Homo sapiens DIS3-like exonuclease 2 (DIS3L2) (entries 1 to 259 of 518)

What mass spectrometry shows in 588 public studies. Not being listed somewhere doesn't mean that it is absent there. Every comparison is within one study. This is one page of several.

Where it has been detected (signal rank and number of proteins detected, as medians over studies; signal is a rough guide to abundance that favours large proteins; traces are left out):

• Panc 10.05 cells | no. 250 of 5500 (1 study)
• 451Lu cells | no. 570 of 4000 (1 study)
• cardiac organoids | no. 790 of 6600 (1 study)
• articular chondrocytes | no. 960 of 7200 (1 study)
• NCI-H929 cells | no. 1100 of 8500 (1 study)
• giant cell tumor of bone cells | no. 1100 of 7000 (1 study)
• LS180 cells | no. 1400 of 11000 (1 study)
• THP-1 macrophages (Homo sapiens with Vaccinia virus) | no. 1200 of 7200 (1 study)
• exocrine pancreas parenchyma | no. 1100 of 5900 (1 study)
• ovarian clear cell carcinoma cells | no. 1200 of 6100 (1 study)
• bone marrow plasma cells | no. 1200 of 5900 (1 study)
• iPSC-derived neuronal cells | no. 1400 of 7600 (1 study)
• fibroblasts (Homo sapiens with Murine respirovirus) | no. 1400 of 7300 (1 study)
• 1321N1 cells | no. 1700 of 11000 (1 study)
• cancer cell lines | no. 1400 of 6900 (2 studies, 970 to 1800)
• D283 Med cells | no. 1700 of 9600 (1 study)
• SaOS-2 cells | no. 1300 of 5400 (2 studies, 540 to 2100)
• SK-MEL-28 cells | no. 1900 of 11000 (1 study)
• mammary epithelial and breast cancer cell lines | no. 1200 of 4300 (1 study)
• JJN-3 cells | no. 1700 of 8400 (1 study)
• OCI-Ly1 cells | no. 1600 of 7900 (1 study)
• 1BR3-hTERT cells | no. 1600 of 7400 (1 study)
• HPAC cells | no. 1500 of 6100 (1 study)
• iPSC-derived neural cells | no. 1700 of 8300 (1 study)
• NBL-S cells | no. 1200 of 3900 (1 study)
• LM2 cells | no. 1600 of 7400 (1 study)
• T2 cells | no. 1300 of 4700 (1 study)
• entorhinal cortex | no. 1400 of 4800 (1 study)
• Ishikawa cells | no. 1500 of 5400 (2 studies, 670 to 2300)
• urothelial cells (Homo sapiens with BK polyomavirus) | no. 1800 of 7500 (1 study)
• MEL202 R625G-DEG cells | no. 1800 of 7900 (1 study)
• urothelial cells | no. 1800 of 7500 (1 study)
• IMR-32 cells | no. 1200 of 3200 (1 study)
• UPMM3 cells | no. 1200 of 3200 (1 study)
• THP-1 macrophages | no. 1700 of 6300 (2 studies, 1100 to 2200)
• osteoblasts | no. 1800 of 7100 (1 study)
• bone marrow mesenchymal stem cells | no. 1600 of 5500 (2 studies, 1400 to 1800)
• SEM cells | no. 2000 of 8100 (1 study)
• UPMD2 cells | no. 1200 of 3200 (1 study)
• induced neurons | no. 1900 of 7600 (3 studies, 850 to 3300)
• fibroblasts (Homo sapiens with human cytomegalovirus) | no. 1800 of 6600 (1 study)
• osteosarcoma cells | no. 1900 of 7100 (1 study)
• AsPC-1 cells | no. 1600 of 5300 (2 studies, 820 to 2500)
• SW1990 cells | no. 1900 of 7000 (1 study)
• RC-K8 cells | no. 2000 of 7800 (1 study)
• iPSC-derived neurons | no. 1900 of 6900 (5 studies, 1900 to 2900)
• K029A cells | no. 1900 of 6600 (1 study)
• renal proximal tubular epithelial cells | no. 2100 of 7500 (1 study)
• mesangial cells | no. 2000 of 6800 (1 study)
• EGI-1 cells | no. 1800 of 5800 (1 study)
• SNU-C5 cells (Homo sapiens with Escherichia coli) | no. 2300 of 9100 (1 study)
• KCNR cells | no. 2300 of 8700 (1 study)
• pluripotent stem cell-derived neurons | no. 1600 of 4100 (1 study)
• renal proximal tubular epithelial cells (Homo sapiens with BK polyomavirus) | no. 2100 of 7500 (1 study)
• hESC-derived organoids | no. 2100 of 7200 (1 study)
• kidney tubular epithelial cells | no. 2400 of 9200 (1 study)
• lentoid bodies | no. 2300 of 8700 (1 study)
• CA1 region of hippocampus | no. 1800 of 5300 (1 study)
• RKO cells | no. 2100 of 7100 (4 studies, 1500 to 3900)
• prefrontal cortex | no. 2300 of 8500 (1 study)
• iPSC-derived astrocytes (Homo sapiens with JC polyomavirus) | no. 2200 of 7600 (1 study)
• Caco-2 cells | no. 2100 of 6800 (3 studies, 1600 to 5100)
• white matter | no. 2100 of 6900 (1 study)
• HLE-B3 cells | no. 1800 of 4600 (1 study)
• A549-hACE2 cells (Homo sapiens with Severe acute respiratory syndrome coronavirus 2) | no. 2100 of 6700 (1 study)
• hTERT RPE-1 cells | no. 2200 of 7100 (3 studies, 1600 to 2800)
• A549-hACE2 cells | no. 2100 of 6700 (1 study)
• U1 cells (Homo sapiens with Human immunodeficiency virus 1) | no. 2100 of 6400 (1 study)
• SNU-C5 cells | no. 2300 of 8000 (1 study)
• T-ALL cells | no. 2300 of 7500 (1 study)
• MCF7 and T47D cells | no. 2300 of 7400 (1 study)
• HFFF-TERT fibroblasts | no. 2200 of 6900 (2 studies, 1900 to 2600)
• NALM-6 cells | no. 2400 of 8100 (1 study)
• HFFF2 cells (Homo sapiens with Human betaherpesvirus 5) | no. 2200 of 6800 (1 study)
• MelJuSo cells | no. 2200 of 6700 (1 study)
• differentiated neural progenitor cells | no. 2100 of 5900 (1 study)
• HaCaT cells | no. 2500 of 8400 (3 studies, 2000 to 4500)
• luminal progenitor cells | no. 2100 of 5800 (1 study)
• iPSC-derived cardiomyocytes | no. 2200 of 6400 (4 studies, 2000 to 5400)
• ARPE-19 cells | no. 2500 of 8300 (1 study)
• blood | no. 1600 of 3400 (1 study)
• U2OS cells | no. 2300 of 7000 (10 studies, middle half 1800 to 2700)
• HFFF-TERT fibroblasts (Homo sapiens with Human betaherpesvirus 5) | no. 2300 of 7000 (2 studies, 2200 to 2400)
• cortical organoids | no. 1900 of 4900 (4 studies, 1600 to 2200)
• BT-474 cells | no. 2100 of 5800 (4 studies, 150 to 4200)
• OMM2.5 cells | no. 1600 of 3400 (1 study)
• U251 cells | no. 2300 of 6600 (2 studies, 2000 to 2500)
• hippocampal graft (Homo sapiens with Mus musculus) | no. 2500 of 7600 (1 study)
• HEL92.1.7 cells | no. 2200 of 5800 (1 study)
• HaCaT cells (Homo sapiens with Human alphaherpesvirus 1) | no. 2200 of 5800 (1 study)
• SCC13 cells | no. 1900 of 4400 (1 study)
• TEX cells | no. 2400 of 6800 (1 study)
• HFFF-TERT fibroblasts (Homo sapiens with Vaccinia virus) | no. 2400 of 6900 (2 studies, 2000 to 2800)
• HT-1080 cells | no. 2700 of 8500 (2 studies, 2400 to 2900)
• Hs 578T cells | no. 2200 of 5600 (2 studies, 1400 to 2900)
• UPMM2 cells | no. 1600 of 3000 (1 study)
• OCI-AML2 cells | no. 2100 of 5200 (2 studies, 2100 to 2200)
• MD55A3 cells | no. 2600 of 7700 (1 study)
• BT-20 cells | no. 2600 of 8100 (1 study)
• HFFF2 cells | no. 2400 of 6700 (1 study)
• ML-2 cells | no. 2200 of 5800 (1 study)
• Mast97 cells | no. 2800 of 8700 (1 study)
• HepG2 cells | no. 2500 of 7400 (14 studies, middle half 2000 to 2900)
• A673 cells | no. 2300 of 5900 (2 studies, 1600 to 3000)
• PNT1A cells | no. 2200 of 5300 (1 study)
• MAST109 cells | no. 2800 of 8700 (1 study)
• iPSC-derived retinal pigment epithelium | no. 2600 of 7600 (1 study)
• SIG-M5 cells | no. 2300 of 5800 (1 study)
• colorectal cancer organoids | no. 2400 of 6300 (2 studies, 2300 to 2500)
• LGG275 astrocytoma cells | no. 2200 of 5300 (1 study)
• embryonic stem cells | no. 2700 of 8100 (4 studies, 1500 to 3900)
• nasal mucosa | no. 1900 of 4000 (1 study)
• COR-L24 cells | no. 2800 of 8500 (1 study)
• brain endothelial cells | no. 2800 of 8500 (1 study)
• MDA-MB-231-LM2 cells | no. 2300 of 5600 (1 study)
• BJ-5ta cells | no. 2500 of 6400 (1 study)
• iPSC-derived dopaminergic neurons | no. 2900 of 8800 (1 study)
• testis | no. 2300 of 5700 (1 study)
• A-498 cells | no. 2600 of 7400 (1 study)
• pancreatic stroma | no. 2300 of 5300 (1 study)
• midbrain organoids | no. 2400 of 6300 (1 study)
• EOL-1 cells | no. 2400 of 5900 (1 study)
• pancreatic duct-like organoids | no. 2200 of 5200 (2 studies, 2200 to 2300)
• iPSC-derived myoblasts | no. 2300 of 5700 (1 study)
• PC-3 and PC-3M cells | no. 1600 of 2600 (1 study)
• NB1 cells | no. 2800 of 8300 (2 studies, 1700 to 3900)
• WM239A cells | no. 2600 of 7200 (1 study)
• KBM-7 cells | no. 2700 of 7500 (1 study)
• NCI-H1568 cells | no. 2600 of 7200 (1 study)
• SW1463 cells | no. 2900 of 8600 (1 study)
• trophoblast stem cells | no. 2300 of 5200 (2 studies, 1900 to 2700)
• DAOY cells | no. 2400 of 5900 (2 studies, 2000 to 2800)
• SH-SY5Y cells | no. 2700 of 7500 (13 studies, middle half 1900 to 3500)
• hippocampus | no. 2000 of 4200 (3 studies, 1900 to 2500)
• choroid plexus organoids | no. 2500 of 6300 (1 study)
• KGN cells | no. 2000 of 4100 (1 study)
• heart left ventricle | no. 2600 of 6800 (2 studies, 2500 to 2800)
• Ewing sarcoma cells | no. 2700 of 7300 (1 study)
• anterior lens capsule | no. 2400 of 5500 (1 study)
• MDA-MB-231 cells | no. 2500 of 6200 (17 studies, middle half 2200 to 3000)
• neutrophils | no. 1700 of 2800 (1 study)
• KM12C cells | no. 2600 of 6800 (1 study)
• bronchial epithelial cells | no. 2400 of 5500 (1 study)
• RD cells | no. 2800 of 7700 (2 studies, 2400 to 3300)
• perirhinal cortex | no. 2300 of 4900 (1 study)
• A549 cells (Homo sapiens with Influenza A virus) | no. 3000 of 8600 (3 studies, 2400 to 4900)
• RS4;11 cells | no. 2500 of 5800 (1 study)
• bronchial epithelial cells (Homo sapiens with Severe acute respiratory syndrome coronavirus 2) | no. 2400 of 5400 (1 study)
• skeletal muscle | no. 2300 of 4900 (2 studies, 2200 to 2300)
• iPSC-derived microglia | no. 2700 of 6700 (2 studies, 2400 to 3000)
• HCT116 cells | no. 2600 of 6100 (22 studies, middle half 2100 to 3000)
• cancer-associated fibroblasts | no. 2700 of 6700 (2 studies, 1900 to 3500)
• RPE1 cells | no. 2100 of 4200 (2 studies, 1900 to 2300)
• OV81.2 cells | no. 2800 of 7200 (1 study)
• SKM-1 cells | no. 2500 of 6000 (1 study)
• PLB-985 cells | no. 2500 of 5900 (1 study)
• HSMM-C3 cells | no. 2100 of 4100 (1 study)
• AML cells | no. 2500 of 5700 (2 studies, 1900 to 3100)
• bronchial epithelial cells (Homo sapiens with Severe acute respiratory syndrome-related coronavirus) | no. 2400 of 5400 (1 study)
• cholangiocytes | no. 2900 of 7500 (1 study)
• lung | no. 3300 of 9800 (2 studies, 2300 to 4300)
• HL-60 cells | no. 2500 of 5700 (3 studies, 2400 to 3700)
• aortic endothelial cells | no. 3100 of 8600 (1 study)
• JeKo-1 cells | no. 2500 of 5500 (1 study)
• lung endothelial cells | no. 3100 of 8500 (1 study)
• skin | no. 2500 of 5400 (1 study)
• OCI-AML3 cells | no. 2200 of 4300 (3 studies, 1600 to 2300)
• OE33 cells | no. 2000 of 3700 (1 study)
• prostate cancer organoids | no. 2800 of 7100 (1 study)
• frontal cortex | no. 2500 of 5500 (2 studies, 2000 to 3000)
• VL-17A cells | no. 2600 of 6100 (1 study)
• colorectal tumor | no. 3000 of 8000 (2 studies, 2000 to 4100)
• keratinocytes | no. 2100 of 3800 (3 studies, 1700 to 3300)
• fibroblasts | no. 2800 of 7000 (4 studies, 1400 to 4100)
• HFFF-TERT fibroblasts (Homo sapiens with human cytomegalovirus) | no. 2600 of 5800 (1 study)
• kidney endothelial cells | no. 3100 of 8500 (1 study)
• KG-1a cells | no. 2600 of 6000 (1 study)
• SET-2 cells | no. 2600 of 5900 (1 study)
• OCI-AML5 cells | no. 2600 of 5900 (1 study)
• BT40 cells | no. 2300 of 4600 (1 study)
• telencephalic organoids | no. 2600 of 5900 (1 study)
• UT-7 cells | no. 2600 of 5900 (1 study)
• MCF10A cells | no. 2900 of 7300 (4 studies, 1500 to 4400)
• H1299 cells | no. 3000 of 7500 (2 studies, 2700 to 3200)
• MOLM-13 cells | no. 3000 of 7600 (2 studies, 2500 to 3500)
• Ewing sarcoma xenograft tumors (Homo sapiens with Mus musculus) | no. 2600 of 5600 (1 study)
• medulloblastoma | no. 3000 of 7700 (2 studies, 2600 to 3400)
• cultured cancer cells | no. 3100 of 8300 (1 study)
• foreskin fibroblasts | no. 2900 of 7200 (1 study)
• NB4 cells | no. 2700 of 6000 (1 study)
• GAMG cells | no. 2900 of 7000 (2 studies, 2100 to 3600)
• mesenchymal stem cells | no. 2900 of 6900 (2 studies, 2400 to 3300)
• liver endothelial cells | no. 3200 of 8400 (1 study)
• melanoma | no. 3000 of 7400 (2 studies, 2000 to 4000)
• brain organoids (Homo sapiens with Oropouche virus) | no. 2500 of 5200 (1 study)
• T47D cells | no. 2600 of 5600 (3 studies, 2100 to 3900)
• A549-ACE2 cells | no. 2700 of 6000 (2 studies, 1800 to 3700)
• MM.1S cells | no. 2900 of 6900 (4 studies, 2000 to 4500)
• DLD-1 cells | no. 3100 of 7800 (4 studies, 870 to 4100)
• cardiac endothelial cells | no. 3200 of 8400 (1 study)
• GSC456 glioblastoma stem cells | no. 3000 of 7000 (1 study)
• SCaBER cells | no. 2600 of 5400 (1 study)
• A549-ACE2 cells (Homo sapiens with Severe acute respiratory syndrome coronavirus 2) | no. 2800 of 6000 (2 studies, 1600 to 3900)
• HCT-15 cells | no. 2600 of 5400 (1 study)
• SK-N-SH cells (Homo sapiens with Severe acute respiratory syndrome coronavirus 2) | no. 2400 of 4600 (1 study)
• PSN1 cells | no. 3400 of 8900 (1 study)
• A549 cells | no. 3100 of 7200 (19 studies, middle half 2600 to 3600)
• cervical squamous cell carcinoma cells | no. 2900 of 6300 (1 study)
• cultured adipocytes | no. 2800 of 6000 (1 study)
• pancreatic neuroendocrine neoplasm | no. 3000 of 7000 (1 study)
• SK-N-BE(2) cells | no. 2900 of 6600 (2 studies)
• PL-21 cells | no. 2800 of 5700 (1 study)
• TIG-3 cells | no. 3000 of 6700 (1 study)
• kidney cortex | no. 2900 of 6200 (1 study)
• A2780 cells | no. 3100 of 7300 (3 studies, 2100 to 3200)
• SD-1 cells | no. 2800 of 5700 (1 study)
• Mono-Mac-6 cells | no. 2800 of 6000 (1 study)
• 22Rv1 cells | no. 2900 of 6300 (4 studies, 1900 to 3500)
• LPS141 cells | no. 3000 of 6600 (1 study)
• tear fluid | no. 2100 of 3200 (2 studies, 2000 to 2200)
• MOLT-4 cells | no. 2800 of 5600 (2 studies, 2700 to 2900)
• blood outgrowth endothelial cells | no. 3400 of 8300 (1 study)
• ERα-CALUX cells | no. 2600 of 4700 (1 study)
• SK-MEL-2 cells | no. 3000 of 6600 (1 study)
• A375R cells | no. 2800 of 5600 (1 study)
• A375 cells | no. 3000 of 6200 (7 studies, 1800 to 4600)
• organotypic epidermis | no. 3100 of 6700 (1 study)
• AMO-1 cells | no. 2400 of 3900 (2 studies, 1300 to 3400)
• KG-1 cells | no. 2900 of 6000 (1 study)
• OKF6/TERT1 cells | no. 2400 of 4100 (1 study)
• MIA PaCa-2 cells | no. 2900 of 6100 (7 studies, 760 to 4200)
• OECM-1 cells | no. 3100 of 6700 (1 study)
• retinal pigment epithelium | no. 3200 of 7100 (1 study)
• cerebral cortex | no. 2800 of 5600 (3 studies, 2600 to 3200)
• MDA-MB-468 cells | no. 3100 of 6700 (3 studies, 1600 to 4100)
• granulosa cells | no. 2700 of 5200 (2 studies, 2500 to 3000)
• QH cells | no. 2300 of 3500 (1 study)
• liver | no. 3200 of 7000 (3 studies, 2900 to 4400)
• bronchoalveolar lavage fluid | no. 2600 of 4600 (1 study)
• TT cells | no. 3400 of 8100 (1 study)
• iPSC-derived cortical neurons | no. 2800 of 5500 (2 studies, 1300 to 4400)
• LUHMES cells | no. 2600 of 4700 (2 studies, 2300 to 3000)
• medulloblastoma tumor | no. 3500 of 8300 (1 study)
• limbal epithelial stem cells | no. 2500 of 4100 (1 study)
• bladder cancer cell lines | no. 2700 of 4900 (1 study)
• SK-OV-3 cells | no. 2400 of 3900 (3 studies, 880 to 2600)
• metastatic pancreatic ductal adenocarcinoma tumor | no. 3200 of 7000 (1 study)
• glioblastoma cells | no. 3300 of 7200 (3 studies, 2900 to 4700)
• MM6 cells | no. 3000 of 5900 (1 study)
• SKOV3-IP1 cells | no. 3100 of 6300 (1 study)
• lymphoma cell lines | no. 3700 of 9100 (1 study)
• SUM159PT cells | no. 2900 of 5600 (5 studies, 2200 to 3500)
• LS1034 cells | no. 3400 of 7900 (1 study)
• iPSC-derived cardiac cells | no. 3200 of 6800 (1 study)
• U937 cells | no. 3000 of 6100 (4 studies, 2600 to 3400)
• jejunal enteroids | no. 3200 of 6700 (1 study)
• iPSC-derived cardioids | no. 2600 of 4600 (1 study)
• low-grade serous ovarian cancer cells | no. 2300 of 3400 (1 study)
• HAP1 cells | no. 3300 of 7200 (8 studies, middle half 2900 to 4100)